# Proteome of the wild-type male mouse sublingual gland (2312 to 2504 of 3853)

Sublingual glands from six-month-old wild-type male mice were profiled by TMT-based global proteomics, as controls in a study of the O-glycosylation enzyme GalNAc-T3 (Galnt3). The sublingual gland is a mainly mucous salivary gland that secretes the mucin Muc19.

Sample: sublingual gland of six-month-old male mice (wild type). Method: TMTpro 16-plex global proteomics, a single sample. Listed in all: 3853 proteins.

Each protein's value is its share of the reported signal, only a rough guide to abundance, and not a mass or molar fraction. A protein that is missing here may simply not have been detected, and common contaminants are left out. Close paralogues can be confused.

Thumpd1 (THUMP domain-containing protein 1) [Q99J36]: 41 ppm; Mgat1 (Alpha-1,3-mannosyl-glycoprotein 2-beta-N-acetylglucosaminyltransferase) [P27808]: 41 ppm; Thbs1 (Thrombospondin-1) [P35441]: 41 ppm; Naa50 (N-alpha-acetyltransferase 50) [Q6PGB6]: 40 ppm; Magi1 (Membrane-associated guanylate kinase, WW and PDZ domain-containing protein 1) [Q6RHR9]: 40 ppm; Znf207 (BUB3-interacting and GLEBS motif-containing protein ZNF207) [Q9JMD0]: 40 ppm; Rbx1 (E3 ubiquitin-protein ligase RBX1) [P62878]: 40 ppm; Cd47 (Leukocyte surface antigen CD47) [Q61735]: 40 ppm; Prkaa1 (5'-AMP-activated protein kinase catalytic subunit alpha-1) [Q5EG47]: 40 ppm; Egfr (Epidermal growth factor receptor) [Q01279]: 40 ppm; Smarce1 (SWI/SNF-related matrix-associated actin-dependent regulator of chromatin subfamily E member 1) [O54941]: 40 ppm; Adprs (ADP-ribosylhydrolase ARH3) [Q8CG72]: 40 ppm; Map2 (Microtubule-associated protein 2) [P20357]: 40 ppm; Vasp (Vasodilator-stimulated phosphoprotein) [P70460]: 40 ppm; Acsf3 (Malonate--CoA ligase ACSF3, mitochondrial) [Q3URE1]: 40 ppm; Fmo1 (Flavin-containing monooxygenase 1) [P50285]: 40 ppm; Cpsf7 (Cleavage and polyadenylation specificity factor subunit 7) [Q8BTV2]: 40 ppm; Yipf5 (Protein YIPF5) [Q9EQQ2]: 40 ppm.
Psmb8 (Proteasome subunit beta type-8) [P28063]: 40 ppm; Stam2 (Signal transducing adapter molecule 2) [O88811]: 39 ppm; Smarca4 (SWI/SNF-related matrix-associated actin-dependent regulator of chromatin subfamily A member 4) [Q3TKT4]: 39 ppm; Ermp1 (Endoplasmic reticulum metallopeptidase 1) [Q3UVK0]: 39 ppm; Enpp1 (Ectonucleotide pyrophosphatase/phosphodiesterase family member 1) [P06802]: 39 ppm; Ak1 (Adenylate kinase isoenzyme 1) [Q9R0Y5]: 39 ppm; C1qbp (Complement component 1 Q subcomponent-binding protein, mitochondrial) [O35658]: 39 ppm; Glrx (Glutaredoxin-1) [Q9QUH0]: 39 ppm; Ano10 (Anoctamin-10) [Q8BH79]: 39 ppm; Alg11 (GDP-Man:Man(3)GlcNAc(2)-PP-Dol alpha-1,2-mannosyltransferase) [Q3TZM9]: 39 ppm; Entpd2 (Ectonucleoside triphosphate diphosphohydrolase 2) [O55026]: 39 ppm; Mmaa (Methylmalonic aciduria type A homolog, mitochondrial) [Q8C7H1]: 39 ppm; Rps6ka3 (Ribosomal protein S6 kinase alpha-3) [P18654]: 39 ppm; Paox (Peroxisomal N(1)-acetyl-spermine/spermidine oxidase) [Q8C0L6]: 38 ppm; Chp1 (Calcineurin B homologous protein 1) [P61022]: 38 ppm; Lzic (Protein LZIC) [Q8K3C3]: 38 ppm; Sorl1 (Sortilin-related receptor) [O88307]: 38 ppm; Bckdk (Branched-chain alpha-ketoacid dehydrogenase kinase) [O55028]: 38 ppm.
Ogt (UDP-N-acetylglucosamine--peptide N-acetylglucosaminyltransferase 110 kDa subunit) [Q8CGY8]: 38 ppm; Aamdc (Mth938 domain-containing protein) [Q8R0P4]: 38 ppm; P10404 (MLV-related proviral Env polyprotein): 38 ppm; Eloc (Elongin-C) [P83940]: 38 ppm; Cyp2b10 (Cytochrome P450 2B10) [P12791]: 38 ppm; Akap12 (A-kinase anchor protein 12) [Q9WTQ5]: 38 ppm; Ubqln2 (Ubiquilin-2) [Q9QZM0]: 38 ppm; Ppil1 (Peptidyl-prolyl cis-trans isomerase-like 1) [Q9D0W5]: 38 ppm; Slc7a5 (Large neutral amino acids transporter small subunit 1) [Q9Z127]: 38 ppm; Flad1 (FAD synthase) [Q8R123]: 38 ppm; Nae1 (NEDD8-activating enzyme E1 regulatory subunit) [Q8VBW6]: 38 ppm; Commd3 (COMM domain-containing protein 3) [Q63829]: 38 ppm; Mboat7 (Membrane-bound acylglycerophosphatidylinositol O-acyltransferase MBOAT7) [Q8CHK3]: 38 ppm; Coq6 (Ubiquinone biosynthesis monooxygenase COQ6, mitochondrial) [Q8R1S0]: 38 ppm; Cdipt (CDP-diacylglycerol--inositol 3-phosphatidyltransferase) [Q8VDP6]: 38 ppm; Fetub (Fetuin-B) [Q9QXC1]: 38 ppm; Ubtf (Nucleolar transcription factor 1) [P25976]: 38 ppm; Lyn (Tyrosine-protein kinase Lyn) [P25911]: 37 ppm.
S100a1 (Protein S100-A1) [P56565]: 37 ppm; Rmdn3 (Regulator of microtubule dynamics protein 3) [Q3UJU9]: 37 ppm; Agk (Acylglycerol kinase, mitochondrial) [Q9ESW4]: 37 ppm; Sort1 (Sortilin) [Q6PHU5]: 37 ppm; Gyg1 (Glycogenin-1) [Q9R062]: 37 ppm; Fscn1 (Fascin) [Q61553]: 37 ppm; Syvn1 (E3 ubiquitin-protein ligase synoviolin) [Q9DBY1]: 37 ppm; Snapin (SNARE-associated protein Snapin) [Q9Z266]: 37 ppm; Fhl1 (Four and a half LIM domains protein 1) [P97447]: 37 ppm; Lgals3 (Galectin-3) [P16110]: 37 ppm; Dkc1 (H/ACA ribonucleoprotein complex subunit DKC1) [Q9ESX5]: 37 ppm; Emc7 (Endoplasmic reticulum membrane protein complex subunit 7) [Q9EP72]: 37 ppm; Nub1 (NEDD8 ultimate buster 1) [P54729]: 37 ppm; Rbm17 (Splicing factor 45) [Q8JZX4]: 37 ppm; Sytl4 (Synaptotagmin-like protein 4) [Q9R0Q1]: 37 ppm; Ube2v2 (Ubiquitin-conjugating enzyme E2 variant 2) [Q9D2M8]: 37 ppm; Vps4a (Vacuolar protein sorting-associated protein 4A) [Q8VEJ9]: 37 ppm; Nhp2 (H/ACA ribonucleoprotein complex subunit 2) [Q9CRB2]: 37 ppm.
Nup98 (Nuclear pore complex protein Nup98-Nup96) [Q6PFD9]: 37 ppm; Ccdc25 (Coiled-coil domain-containing protein 25) [Q78PG9]: 37 ppm; Saraf (Store-operated calcium entry-associated regulatory factor) [Q8R3Q0]: 37 ppm; U2surp (U2 snRNP-associated SURP motif-containing protein) [Q6NV83]: 37 ppm; Elp1 (Elongator complex protein 1) [Q7TT37]: 37 ppm; Vti1b (Vesicle transport through interaction with t-SNAREs homolog 1B) [O88384]: 36 ppm; Kras (GTPase KRas) [P32883]: 36 ppm; Gclm (Glutamate--cysteine ligase regulatory subunit) [O09172]: 36 ppm; Kdsr (3-ketodihydrosphingosine reductase) [Q6GV12]: 36 ppm; Zpr1 (Zinc finger protein ZPR1) [Q62384]: 36 ppm; Csk (Tyrosine-protein kinase CSK) [P41241]: 36 ppm; Cert1 (Ceramide transfer protein) [Q9EQG9]: 36 ppm; Rtn3 (Reticulon-3) [Q9ES97]: 36 ppm; Mindy1 (Ubiquitin carboxyl-terminal hydrolase MINDY-1) [Q76LS9]: 36 ppm; Fkbp15 (FK506-binding protein 15) [Q6P9Q6]: 36 ppm; Ik (Protein Red) [Q9Z1M8]: 36 ppm; Nrdc (Nardilysin) [Q8BHG1]: 36 ppm; Enoph1 (Enolase-phosphatase E1) [Q8BGB7]: 36 ppm.
Elp3 (Elongator complex protein 3) [Q9CZX0]: 36 ppm; Zw10 (Centromere/kinetochore protein zw10 homolog) [O54692]: 36 ppm; Stk38 (Serine/threonine-protein kinase 38) [Q91VJ4]: 36 ppm; Man2a1 (Alpha-mannosidase 2) [P27046]: 36 ppm; Slc25a24 (Mitochondrial adenyl nucleotide antiporter SLC25A24) [Q8BMD8]: 36 ppm; Pspc1 (Paraspeckle component 1) [Q8R326]: 36 ppm; Spart (Spartin) [Q8R1X6]: 36 ppm; Ncln (BOS complex subunit NCLN) [Q8VCM8]: 36 ppm; Umps (Uridine 5'-monophosphate synthase) [P13439]: 36 ppm; Kgd4 (Alpha-ketoglutarate dehydrogenase component 4) [Q9CQX8]: 36 ppm; Bola1 (BolA-like protein 1) [Q9D8S9]: 35 ppm; Cc2d1b (Coiled-coil and C2 domain-containing protein 1B) [Q8BRN9]: 35 ppm; Taok3 (Serine/threonine-protein kinase TAO3) [Q8BYC6]: 35 ppm; Xrcc6 (X-ray repair cross-complementing protein 6) [P23475]: 35 ppm; Mob2 (MOB kinase activator 2) [Q8VI63]: 35 ppm; Rock1 (Rho-associated protein kinase 1) [P70335]: 35 ppm; Oard1 (ADP-ribose glycohydrolase OARD1) [Q8R5F3]: 35 ppm; Scrn2 (Secernin-2) [Q8VCA8]: 35 ppm.
Snrpa (U1 small nuclear ribonucleoprotein A) [Q62189]: 35 ppm; Timm23 (Mitochondrial import inner membrane translocase subunit Tim23) [Q9WTQ8]: 35 ppm; Vwa1 (von Willebrand factor A domain-containing protein 1) [Q8R2Z5]: 35 ppm; Pik3r1 (Phosphatidylinositol 3-kinase regulatory subunit alpha) [P26450]: 35 ppm; Crkl (Crk-like protein) [P47941]: 35 ppm; Tmx3 (Protein disulfide-isomerase TMX3) [Q8BXZ1]: 35 ppm; Chordc1 (Cysteine and histidine-rich domain-containing protein 1) [Q9D1P4]: 35 ppm; Cul4a (Cullin-4A) [Q3TCH7]: 35 ppm; Sirpa (Tyrosine-protein phosphatase non-receptor type substrate 1) [P97797]: 35 ppm; Ublcp1 (Ubiquitin-like domain-containing CTD phosphatase 1) [Q8BGR9]: 35 ppm; Entpd1 (Ectonucleoside triphosphate diphosphohydrolase 1) [P55772]: 35 ppm; Psmd9 (26S proteasome non-ATPase regulatory subunit 9) [Q9CR00]: 35 ppm; Fkbp8 (Peptidyl-prolyl cis-trans isomerase FKBP8) [O35465]: 35 ppm; Thtpa (Thiamine-triphosphatase) [Q8JZL3]: 35 ppm; Rprd1b (Regulation of nuclear pre-mRNA domain-containing protein 1B) [Q9CSU0]: 35 ppm; Rpa2 (Replication protein A 32 kDa subunit) [Q62193]: 35 ppm; Mob1b (MOB kinase activator 1B) [Q8BPB0]: 35 ppm; Zbtb8os (Protein archease) [Q505B7]: 35 ppm.
Hrg (Histidine-rich glycoprotein) [Q9ESB3]: 34 ppm; Ehd3 (EH domain-containing protein 3) [Q9QXY6]: 34 ppm; Gnpda1 (Glucosamine-6-phosphate deaminase 1) [O88958]: 34 ppm; Stx4 (Syntaxin-4) [P70452]: 34 ppm; Slc25a10 (Mitochondrial dicarboxylate carrier) [Q9QZD8]: 34 ppm; Dhx29 (ATP-dependent RNA helicase DHX29) [Q6PGC1]: 34 ppm; Stxbp6 (Syntaxin-binding protein 6) [Q8R3T5]: 34 ppm; Dynlrb1 (Dynein light chain roadblock-type 1) [P62627]: 34 ppm; Myadm (Myeloid-associated differentiation marker) [O35682]: 34 ppm; Nup54 (Nuclear pore complex protein Nup54) [Q8BTS4]: 34 ppm; Map2k4 (Dual specificity mitogen-activated protein kinase kinase 4) [P47809]: 34 ppm; Tmtc3 (Protein O-mannosyl-transferase TMTC3) [Q8BRH0]: 34 ppm; Vtn (Vitronectin) [P29788]: 34 ppm; Dcun1d1 (DCN1-like protein 1) [Q9QZ73]: 34 ppm; Hdgfl2 (Hepatoma-derived growth factor-related protein 2) [Q3UMU9]: 34 ppm; Nek9 (Serine/threonine-protein kinase Nek9) [Q8K1R7]: 34 ppm; Abracl (Costars family protein ABRACL) [Q4KML4]: 34 ppm; Eipr1 (EARP and GARP complex-interacting protein 1) [Q8K0G5]: 34 ppm.
Triap1 (TP53-regulated inhibitor of apoptosis 1) [Q9D8Z2]: 34 ppm; Trim29 (Tripartite motif-containing protein 29) [Q8R2Q0]: 34 ppm; Akap8 (A-kinase anchor protein 8) [Q9DBR0]: 34 ppm; Bhlha15 (Class A basic helix-loop-helix protein 15) [Q9QYC3]: 34 ppm; Dnajb1 (DnaJ homolog subfamily B member 1) [Q9QYJ3]: 34 ppm; Des (Desmin) [P31001]: 34 ppm; Ube2k (Ubiquitin-conjugating enzyme E2 K) [P61087]: 34 ppm; Wdr5 (WD repeat-containing protein 5) [P61965]: 34 ppm; Pnn (Pinin) [O35691]: 34 ppm; Nadk2 (NAD kinase 2, mitochondrial) [Q8C5H8]: 34 ppm; Golga1 (Golgin subfamily A member 1) [Q9CW79]: 34 ppm; Fblim1 (Filamin-binding LIM protein 1) [Q71FD7]: 33 ppm; Eif4ebp1 (Eukaryotic translation initiation factor 4E-binding protein 1) [Q60876]: 33 ppm; Nudt4 (Diphosphoinositol polyphosphate phosphohydrolase 2) [Q8R2U6]: 33 ppm; Ppp1r37 (Protein phosphatase 1 regulatory subunit 37) [Q8BKR5]: 33 ppm; Sec23a (Protein transport protein Sec23A) [Q01405]: 33 ppm; Tprkb (EKC/KEOPS complex subunit Tprkb) [Q8QZZ7]: 33 ppm; Pcyt1a (Choline-phosphate cytidylyltransferase A) [P49586]: 33 ppm.
Wipi2 (WD repeat domain phosphoinositide-interacting protein 2) [Q80W47]: 33 ppm; Lig3 (DNA ligase 3) [P97386]: 33 ppm; Sgta (Small glutamine-rich tetratricopeptide repeat-containing protein alpha) [Q8BJU0]: 33 ppm; Golph3l (Golgi phosphoprotein 3-like) [Q8R088]: 33 ppm; Ralbp1 (RalA-binding protein 1) [Q62172]: 33 ppm; Ptpn23 (Tyrosine-protein phosphatase non-receptor type 23) [Q6PB44]: 33 ppm; Mapre3 (Microtubule-associated protein RP/EB family member 3) [Q6PER3]: 33 ppm; Use1 (Vesicle transport protein USE1) [Q9CQ56]: 33 ppm; Tfrc (Transferrin receptor protein 1) [Q62351]: 33 ppm; Impdh2 (Inosine-5'-monophosphate dehydrogenase 2) [P24547]: 33 ppm; Atad1 (Outer mitochondrial transmembrane helix translocase) [Q9D5T0]: 33 ppm; Uqcr10 (Cytochrome b-c1 complex subunit 9) [Q8R1I1]: 33 ppm; Dhx36 (ATP-dependent DNA/RNA helicase DHX36) [Q8VHK9]: 33 ppm; Abcf2 (ATP-binding cassette sub-family F member 2) [Q99LE6]: 33 ppm; L2hgdh (L-2-hydroxyglutarate dehydrogenase, mitochondrial) [Q91YP0]: 33 ppm; Ctdsp1 (Carboxy-terminal domain RNA polymerase II polypeptide A small phosphatase 1) [P58466]: 32 ppm; Tapbpl (Tapasin-related protein) [Q8VD31]: 32 ppm; Bles03 (UPF0696 protein C11orf68 homolog) [Q8VD62]: 32 ppm.
Prmt5 (Protein arginine N-methyltransferase 5) [Q8CIG8]: 32 ppm; Nedd8 (Ubiquitin-like protein NEDD8) [P29595]: 32 ppm; Camk1 (Calcium/calmodulin-dependent protein kinase type 1) [Q91YS8]: 32 ppm; Cadm4 (Cell adhesion molecule 4) [Q8R464]: 32 ppm; Gipc1 (PDZ domain-containing protein GIPC1) [Q9Z0G0]: 32 ppm; Dpy30 (Protein dpy-30 homolog) [Q99LT0]: 32 ppm; Pdp1 ([Pyruvate dehydrogenase [acetyl-transferring]]-phosphatase 1, mitochondrial) [Q3UV70]: 32 ppm; Slc44a2 (Choline transporter-like protein 2) [Q8BY89]: 32 ppm; Ado (2-aminoethanethiol dioxygenase) [Q6PDY2]: 32 ppm; Stag1 (Cohesin subunit SA-1) [Q9D3E6]: 32 ppm; Tmem30a (Cell cycle control protein 50A) [Q8VEK0]: 32 ppm; Kif13a (Kinesin-like protein KIF13A) [Q9EQW7]: 32 ppm; Klc1 (Kinesin light chain 1) [O88447]: 32 ppm.